Xenopus tropicalis Calponin (cnn3) [A0A803KKP8]

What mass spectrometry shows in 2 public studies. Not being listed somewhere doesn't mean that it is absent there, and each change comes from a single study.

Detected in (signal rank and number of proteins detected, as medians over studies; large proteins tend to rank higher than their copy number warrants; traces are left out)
* toe tip with claw: rank 750 of 2100 (1 study)
* toe tip: rank 1200 of 2300 (1 study)
* embryo: rank 1200 of 1900 (1 study)

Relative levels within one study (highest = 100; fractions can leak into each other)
* toe tip with claw 100, toe tip 29, back skin 16

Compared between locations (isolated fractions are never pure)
* clawed inner toe tips vs back skin [Xenopus tropicalis]: 6.4× higher (n=3)